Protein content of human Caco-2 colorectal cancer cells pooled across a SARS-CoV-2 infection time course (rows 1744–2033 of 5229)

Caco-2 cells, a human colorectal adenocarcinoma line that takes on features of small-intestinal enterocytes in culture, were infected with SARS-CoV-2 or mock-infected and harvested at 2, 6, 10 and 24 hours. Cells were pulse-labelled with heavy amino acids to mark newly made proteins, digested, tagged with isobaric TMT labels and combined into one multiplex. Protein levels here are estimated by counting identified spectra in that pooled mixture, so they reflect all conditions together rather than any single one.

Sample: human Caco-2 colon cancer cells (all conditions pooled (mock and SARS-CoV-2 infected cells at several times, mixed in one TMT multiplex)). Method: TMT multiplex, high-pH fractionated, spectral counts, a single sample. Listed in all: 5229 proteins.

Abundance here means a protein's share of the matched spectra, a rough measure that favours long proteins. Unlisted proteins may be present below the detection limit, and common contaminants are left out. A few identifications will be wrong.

  COPS5 (COP9 signalosome complex subunit 5) [0.015%]
  WASHC2A (WASH complex subunit 2A) [0.015%]
  CD44 (CD44 antigen) [0.015%]
  RAI14 (Ankycorbin) [0.015%]
  HK1 (Hexokinase-1) [0.015%]
  IGBP1 (Immunoglobulin-binding protein 1) [0.015%]
  NDUFS3 (NADH dehydrogenase [ubiquinone] iron-sulfur protein 3, mitochondrial) [0.015%]
  SNAP23 (Synaptosomal-associated protein 23) [0.015%]
  ZYX (Zyxin) [0.015%]
  SUMF2 (Inactive C-alpha-formylglycine-generating enzyme 2) [0.015%]
  EXOC2 (Exocyst complex component 2) [0.015%]
  USP39 (Ubiquitin carboxyl-terminal hydrolase 39) [0.015%]
  MRPL11 (Large ribosomal subunit protein uL11m) [0.015%]
  TMED4 (Transmembrane emp24 domain-containing protein 4) [0.015%]
  PRKAG1 (5'-AMP-activated protein kinase subunit gamma-1) [0.015%]
  DHCR24 (Delta(24)-sterol reductase) [0.015%]
  NUP188 (Nucleoporin NUP188) [0.015%]
  TBL3 (Transducin beta-like protein 3) [0.015%]
  LGALS4 (Galectin-4) [0.015%]
  SCRIB (Protein scribble homolog) [0.015%]
  GORASP2 (Golgi reassembly-stacking protein 2) [0.015%]
  MAPKAPK2 (MAP kinase-activated protein kinase 2) [0.015%]
  UQCRQ (Cytochrome b-c1 complex subunit 8) [0.015%]
  AHCTF1 (Protein ELYS) [0.015%]
  OPTN (Optineurin) [0.015%]
  PUS7 (Pseudouridylate synthase 7 homolog) [0.015%]
  WDR44 (WD repeat-containing protein 44) [0.015%]
  CLPP (ATP-dependent Clp protease proteolytic subunit, mitochondrial) [0.015%]
  SLIRP (SRA stem-loop-interacting RNA-binding protein, mitochondrial) [0.015%]
  LRRC40 (Leucine-rich repeat-containing protein 40) [0.015%]
  ABAT (4-aminobutyrate aminotransferase, mitochondrial) [0.015%]
  PEPD (Xaa-Pro dipeptidase) [0.015%]
  MRPL44 (Large ribosomal subunit protein mL44) [0.015%]
  HGS (Hepatocyte growth factor-regulated tyrosine kinase substrate) [0.015%]
  UFD1 (Ubiquitin recognition factor in ER-associated degradation protein 1) [0.015%]
  LEMD3 (Inner nuclear membrane protein Man1) [0.015%]
  ETHE1 (Persulfide dioxygenase ETHE1, mitochondrial) [0.015%]
  PIP4K2C (Phosphatidylinositol 5-phosphate 4-kinase type-2 gamma) [0.015%]
  SDHB (Succinate dehydrogenase [ubiquinone] iron-sulfur subunit, mitochondrial) [0.015%]
  ANKHD1 (Ankyrin repeat and KH domain-containing protein 1) [0.015%]
  GATAD2B (Transcriptional repressor p66-beta) [0.015%]
  TTC1 (Tetratricopeptide repeat protein 1) [0.015%]
  AP2A2 (AP-2 complex subunit alpha-2) [0.015%]
  DRG2 (Developmentally-regulated GTP-binding protein 2) [0.015%]
  MRPL37 (Large ribosomal subunit protein mL37) [0.015%]
  PNKP (Bifunctional polynucleotide phosphatase/kinase) [0.015%]
  CUTA (Protein CutA) [0.015%]
  YAP1 (Transcriptional coactivator YAP1) [0.015%]
  RPL36 (Large ribosomal subunit protein eL36) [0.015%]
  DLG1 (Disks large homolog 1) [0.015%]
  SCFD1 (Sec1 family domain-containing protein 1) [0.015%]
  NAA10 (N-alpha-acetyltransferase 10) [0.015%]
  PDE3A (cGMP-inhibited 3',5'-cyclic phosphodiesterase 3A) [0.015%]
  DNAAF5 (Dynein axonemal assembly factor 5) [0.015%]
  YKT6 (Synaptobrevin homolog YKT6) [0.015%]
  ELP1 (Elongator complex protein 1) [0.015%]
  TPMT (Thiopurine S-methyltransferase) [0.015%]
  KIF1B (Kinesin-like protein KIF1B) [0.015%]
  DPYSL3 (Dihydropyrimidinase-related protein 3) [0.015%]
  EIF3K (Eukaryotic translation initiation factor 3 subunit K) [0.015%]
  UCHL3 (Ubiquitin carboxyl-terminal hydrolase isozyme L3) [0.015%]
  EML2 (Echinoderm microtubule-associated protein-like 2) [0.015%]
  IDI1 (Isopentenyl-diphosphate Delta-isomerase 1) [0.015%]
  HDHD5 (Haloacid dehalogenase-like hydrolase domain-containing 5) [0.015%]
  DUSP3 (Dual specificity protein phosphatase 3) [0.015%]
  BLMH (Bleomycin hydrolase) [0.015%]
  HLA-A (HLA class I histocompatibility antigen, A alpha chain) [0.015%]
  LYPLA2 (Acyl-protein thioesterase 2) [0.015%]
  SRPRB (Signal recognition particle receptor subunit beta) [0.015%]
  MTPN (Myotrophin) [0.015%]
  CYP27A1 (Sterol 26-hydroxylase, mitochondrial) [0.015%]
  S100A13 (Protein S100-A13) [0.015%]
  CLPTM1 (Putative lipid scramblase CLPTM1) [0.015%]
  SAFB2 (Scaffold attachment factor B2) [0.014%]
  FOXK1 (Forkhead box protein K1) [0.014%]
  DPP9 (Dipeptidyl peptidase 9) [0.014%]
  PI4KA (Phosphatidylinositol 4-kinase alpha) [0.014%]
  ATP8A1 (Phospholipid-transporting ATPase IA) [0.014%]
  KNTC1 (Kinetochore-associated protein 1) [0.014%]
  PALS2 (Protein PALS2) [0.014%]
  STX12 (Syntaxin-12) [0.014%]
  SEPTIN10 (Septin-10) [0.014%]
  CHAMP1 (Chromosome alignment-maintaining phosphoprotein 1) [0.014%]
  DFFA (DNA fragmentation factor subunit alpha) [0.014%]
  AAMP (Angio-associated migratory cell protein) [0.014%]
  SIN3A (Paired amphipathic helix protein Sin3a) [0.014%]
  PRP4K (Serine/threonine-protein kinase PRP4 homolog) [0.014%]
  VRK1 (Serine/threonine-protein kinase VRK1) [0.014%]
  ABCB6 (ATP-binding cassette sub-family B member 6) [0.014%]
  NEDD4L (E3 ubiquitin-protein ligase NEDD4-like) [0.014%]
  BIRC6 (Dual E2 ubiquitin-conjugating enzyme/E3 ubiquitin-protein ligase BIRC6) [0.014%]
  DNTTIP2 (Deoxynucleotidyltransferase terminal-interacting protein 2) [0.014%]
  STAT6 (Signal transducer and activator of transcription 6) [0.014%]
  MMUT (Methylmalonyl-CoA mutase, mitochondrial) [0.014%]
  NIPSNAP2 (Protein NipSnap homolog 2) [0.014%]
  ZW10 (Centromere/kinetochore protein zw10 homolog) [0.014%]
  CTPS2 (CTP synthase 2) [0.014%]
  HBS1L (HBS1-like protein) [0.014%]
  FIS1 (Mitochondrial fission 1 protein) [0.014%]
  RABGAP1 (Rab GTPase-activating protein 1) [0.014%]
  SGTA (Small glutamine-rich tetratricopeptide repeat-containing protein alpha) [0.014%]
  BCL2L13 (Bcl-2-like protein 13) [0.014%]
  GTF3C1 (General transcription factor 3C polypeptide 1) [0.014%]
  U2AF1 (Splicing factor U2AF 35 kDa subunit) [0.014%]
  COPZ1 (Coatomer subunit zeta-1) [0.014%]
  DDX50 (ATP-dependent RNA helicase DDX50) [0.014%]
  CHDH (Choline dehydrogenase, mitochondrial) [0.014%]
  BCAS1 (Breast carcinoma-amplified sequence 1) [0.014%]
  RNF20 (E3 ubiquitin-protein ligase BRE1A) [0.014%]
  AGK (Acylglycerol kinase, mitochondrial) [0.014%]
  HEPH (Hephaestin) [0.014%]
  NAE1 (NEDD8-activating enzyme E1 regulatory subunit) [0.014%]
  CUL3 (Cullin-3) [0.014%]
  NDUFA10 (NADH dehydrogenase [ubiquinone] 1 alpha subcomplex subunit 10, mitochondrial) [0.014%]
  CELF1 (CUGBP Elav-like family member 1) [0.014%]
  RAB21 (Ras-related protein Rab-21) [0.014%]
  MYG1 (MYG1 exonuclease) [0.014%]
  EBP (3-beta-hydroxysteroid-Delta(8),Delta(7)-isomerase) [0.014%]
  EFHD2 (EF-hand domain-containing protein D2) [0.014%]
  F11R (Junctional adhesion molecule A) [0.014%]
  FN3K (Fructosamine-3-kinase) [0.014%]
  PIGS (GPI-anchor transamidase component PIGS) [0.014%]
  DCXR (L-xylulose reductase) [0.014%]
  CHMP1B (Charged multivesicular body protein 1b) [0.014%]
  DAP3 (Small ribosomal subunit protein mS29) [0.014%]
  BAG3 (BAG family molecular chaperone regulator 3) [0.014%]
  COX5A (Cytochrome c oxidase subunit 5A, mitochondrial) [0.014%]
  LARP4B (La-related protein 4B) [0.014%]
  RABL6 (Rab-like protein 6) [0.014%]
  DERA (Deoxyribose-phosphate aldolase) [0.014%]
  CTSH (Pro-cathepsin H) [0.014%]
  RBM47 (RNA-binding protein 47) [0.014%]
  MYO1A (Unconventional myosin-Ia) [0.014%]
  RABGGTA (Geranylgeranyl transferase type-2 subunit alpha) [0.014%]
  UBXN1 (UBX domain-containing protein 1) [0.014%]
  ATP9A (Probable phospholipid-transporting ATPase IIA) [0.014%]
  LGALS2 (Galectin-2) [0.014%]
  CHMP1A (Charged multivesicular body protein 1a) [0.014%]
  VPS50 (Syndetin) [0.014%]
  ACOX1 (Peroxisomal acyl-coenzyme A oxidase 1) [0.014%]
  OPLAH (5-oxoprolinase) [0.014%]
  CHD1 (Chromodomain-helicase-DNA-binding protein 1) [0.014%]
  CDC73 (Parafibromin) [0.014%]
  NIPBL (Nipped-B-like protein) [0.014%]
  TRIP11 (Thyroid receptor-interacting protein 11) [0.014%]
  EDC3 (Enhancer of mRNA-decapping protein 3) [0.014%]
  XPOT (Exportin-T) [0.014%]
  PCM1 (Pericentriolar material 1 protein) [0.014%]
  ABHD12 (Lysophosphatidylserine lipase ABHD12) [0.014%]
  CSNK2A2 (Casein kinase II subunit alpha') [0.014%]
  VPS53 (Vacuolar protein sorting-associated protein 53 homolog) [0.014%]
  KIF3B (Kinesin-like protein KIF3B) [0.014%]
  SYNRG (Synergin gamma) [0.014%]
  NPC2 (NPC intracellular cholesterol transporter 2) [0.014%]
  XRCC1 (DNA repair protein XRCC1) [0.014%]
  PLEKHA5 (Pleckstrin homology domain-containing family A member 5) [0.014%]
  AP1M1 (AP-1 complex subunit mu-1) [0.014%]
  TRRAP (Transformation/transcription domain-associated protein) [0.013%]
  HMBS (Porphobilinogen deaminase) [0.013%]
  FARP1 (FERM, ARHGEF and pleckstrin domain-containing protein 1) [0.013%]
  ASH2L (Set1/Ash2 histone methyltransferase complex subunit ASH2) [0.013%]
  EEF1E1 (Eukaryotic translation elongation factor 1 epsilon-1) [0.013%]
  SMOC1 (SPARC-related modular calcium-binding protein 1) [0.013%]
  PHF3 (PHD finger protein 3) [0.013%]
  LSG1 (Large subunit GTPase 1 homolog) [0.013%]
  ATP6V0D1 (V-type proton ATPase subunit d 1) [0.013%]
  ERGIC1 (Endoplasmic reticulum-Golgi intermediate compartment protein 1) [0.013%]
  BRCC3 (Lys-63-specific deubiquitinase BRCC36) [0.013%]
  STUB1 (E3 ubiquitin-protein ligase CHIP) [0.013%]
  NUP160 (Nuclear pore complex protein Nup160) [0.013%]
  RNF214 (RING finger protein 214) [0.013%]
  TATDN1 (Deoxyribonuclease TATDN1) [0.013%]
  GUSB (Beta-glucuronidase) [0.013%]
  TBC1D23 (TBC1 domain family member 23) [0.013%]
  RHEB (GTP-binding protein Rheb) [0.013%]
  PCCB (Propionyl-CoA carboxylase beta chain, mitochondrial) [0.013%]
  TMED9 (Transmembrane emp24 domain-containing protein 9) [0.013%]
  GNA11 (Guanine nucleotide-binding protein subunit alpha-11) [0.013%]
  MTIF2 (Translation initiation factor IF-2, mitochondrial) [0.013%]
  PRPF31 (U4/U6 small nuclear ribonucleoprotein Prp31) [0.013%]
  PAPOLA (Poly(A) polymerase alpha) [0.013%]
  UAP1 (UDP-N-acetylhexosamine pyrophosphorylase) [0.013%]
  EXOC1 (Exocyst complex component 1) [0.013%]
  POGLUT3 (Protein O-glucosyltransferase 3) [0.013%]
  ENOPH1 (Enolase-phosphatase E1) [0.013%]
  SPTLC1 (Serine palmitoyltransferase 1) [0.013%]
  MUC16 (Mucin-16) [0.013%]
  PBK (Lymphokine-activated killer T-cell-originated protein kinase) [0.013%]
  DENND4C (DENN domain-containing protein 4C) [0.013%]
  RAB32 (Ras-related protein Rab-32) [0.013%]
  PPP2R5A (Serine/threonine-protein phosphatase 2A 56 kDa regulatory subunit alpha isoform) [0.013%]
  ATP6V1H (V-type proton ATPase subunit H) [0.013%]
  SCAMP3 (Secretory carrier-associated membrane protein 3) [0.013%]
  MGMT (Methylated-DNA--protein-cysteine methyltransferase) [0.013%]
  TMEM33 (Transmembrane protein 33) [0.013%]
  UBE2M (NEDD8-conjugating enzyme Ubc12) [0.013%]
  AHCYL1 (S-adenosylhomocysteine hydrolase-like protein 1) [0.013%]
  ABCC4 (ATP-binding cassette sub-family C member 4) [0.013%]
  DNPH1 (5-hydroxymethyl-dUMP N-hydrolase) [0.013%]
  ABI1 (Abl interactor 1) [0.013%]
  RBM34 (RNA-binding protein 34) [0.013%]
  PRDX4 (Peroxiredoxin-4) [0.013%]
  REEP5 (Receptor expression-enhancing protein 5) [0.013%]
  SSBP1 (Single-stranded DNA-binding protein, mitochondrial) [0.013%]
  PFDN5 (Prefoldin subunit 5) [0.013%]
  PPT1 (Palmitoyl-protein thioesterase 1) [0.013%]
  RNPS1 (RNA-binding protein with serine-rich domain 1) [0.013%]
  ACAD11 (Acyl-CoA dehydrogenase family member 11) [0.013%]
  RTKN (Rhotekin) [0.013%]
  RDH11 (Retinol dehydrogenase 11) [0.013%]
  RACGAP1 (Rac GTPase-activating protein 1) [0.013%]
  CDC40 (Pre-mRNA-processing factor 17) [0.013%]
  ATP8B1 (Phospholipid-transporting ATPase IC) [0.013%]
  USP24 (Ubiquitin carboxyl-terminal hydrolase 24) [0.013%]
  PRKCA (Protein kinase C alpha type) [0.013%]
  TNPO3 (Transportin-3) [0.013%]
  LANCL1 (Glutathione S-transferase LANCL1) [0.013%]
  SARS2 (Serine--tRNA ligase, mitochondrial) [0.013%]
  RPS29 (Small ribosomal subunit protein uS14) [0.013%]
  TSPAN8 (Tetraspanin-8) [0.013%]
  TACC1 (Transforming acidic coiled-coil-containing protein 1) [0.013%]
  ELOB (Elongin-B) [0.013%]
  RAB18 (Ras-related protein Rab-18) [0.013%]
  LUC7L3 (Luc7-like protein 3) [0.013%]
  NIF3L1 (NIF3-like protein 1) [0.013%]
  ARL6IP5 (PRA1 family protein 3) [0.013%]
  SSR1 (Translocon-associated protein subunit alpha) [0.013%]
  AGRN (Agrin) [0.013%]
  ZC3H11A (Zinc finger CCCH domain-containing protein 11A) [0.013%]
  RBM26 (RNA-binding protein 26) [0.013%]
  PFN2 (Profilin-2) [0.013%]
  SNX4 (Sorting nexin-4) [0.013%]
  GOLM2 (Protein GOLM2) [0.013%]
  EIF4G3 (Eukaryotic translation initiation factor 4 gamma 3) [0.013%]
  AK1 (Adenylate kinase isoenzyme 1) [0.013%]
  RFC4 (Replication factor C subunit 4) [0.013%]
  AKAP8L (A-kinase anchor protein 8-like) [0.013%]
  TFIP11 (Tuftelin-interacting protein 11) [0.013%]
  SETD3 (Actin-histidine N-methyltransferase) [0.013%]
  MAP1S (Microtubule-associated protein 1S) [0.013%]
  CCDC93 (Coiled-coil domain-containing protein 93) [0.013%]
  ALDH3A1 (Aldehyde dehydrogenase, dimeric NADP-preferring) [0.013%]
  CUL4A (Cullin-4A) [0.013%]
  RBBP4 (Histone-binding protein RBBP4) [0.013%]
  CPPED1 (Serine/threonine-protein phosphatase CPPED1) [0.013%]
  GK (Glycerol kinase) [0.013%]
  ACTL6A (Actin-like protein 6A) [0.013%]
  CDK5RAP3 (CDK5 regulatory subunit-associated protein 3) [0.013%]
  BLVRA (Biliverdin reductase A) [0.013%]
  CSNK2B (Casein kinase II subunit beta) [0.013%]
  ARFGAP2 (ADP-ribosylation factor GTPase-activating protein 2) [0.013%]
  SPATA20 (Spermatogenesis-associated protein 20) [0.013%]
  MRPS27 (Small ribosomal subunit protein mS27) [0.013%]
  YBX3 (Y-box-binding protein 3) [0.013%]
  GYS1 (Glycogen [starch] synthase, muscle) [0.013%]
  ANKLE2 (Ankyrin repeat and LEM domain-containing protein 2) [0.013%]
  ENSA (Alpha-endosulfine) [0.013%]
  ANO6 (Anoctamin-6) [0.013%]
  USP8 (Ubiquitin carboxyl-terminal hydrolase 8) [0.013%]
  NELFB (Negative elongation factor B) [0.013%]
  UBAP2 (Ubiquitin-associated protein 2) [0.013%]
  ARPC5L (Actin-related protein 2/3 complex subunit 5-like protein) [0.013%]
  STXBP1 (Syntaxin-binding protein 1) [0.013%]
  PPP4R3A (Serine/threonine-protein phosphatase 4 regulatory subunit 3A) [0.013%]
  OAS3 (2'-5'-oligoadenylate synthase 3) [0.013%]
  BRD4 (Bromodomain-containing protein 4) [0.013%]
  RAE1 (mRNA export factor RAE1) [0.013%]
  WDR36 (WD repeat-containing protein 36) [0.013%]
  NDC1 (Nucleoporin NDC1) [0.013%]
  ECE1 (Endothelin-converting enzyme 1) [0.013%]
  HIP1R (Huntingtin-interacting protein 1-related protein) [0.013%]
  MAN2B1 (Lysosomal alpha-mannosidase) [0.013%]
  WDR43 (WD repeat-containing protein 43) [0.013%]
  GNAI3 (Guanine nucleotide-binding protein G(i) subunit alpha-3) [0.013%]
  TRIP10 (Cdc42-interacting protein 4) [0.013%]
  RBM15 (RNA-binding protein 15) [0.013%]
  AKAP13 (A-kinase anchor protein 13) [0.013%]
  OCLN (Occludin) [0.013%]
  NEDD8 (Ubiquitin-like protein NEDD8) [0.013%]
  TARS2 (Threonine--tRNA ligase, mitochondrial) [0.013%]
  RPL35 (Large ribosomal subunit protein uL29) [0.013%]
  HMGCS2 (Hydroxymethylglutaryl-CoA synthase, mitochondrial) [0.013%]
  HLA-C (HLA class I histocompatibility antigen, C alpha chain) [0.013%]
  CPVL (Probable serine carboxypeptidase CPVL) [0.013%]
  SAP18 (Histone deacetylase complex subunit SAP18) [0.013%]
  LAMC2 (Laminin subunit gamma-2) [0.013%]
  TOLLIP (Toll-interacting protein) [0.013%]
  TMEM43 (Transmembrane protein 43) [0.013%]
  BPHL (Serine hydrolase BPHL) [0.013%]
  TIMM50 (Mitochondrial import inner membrane translocase subunit TIM50) [0.013%]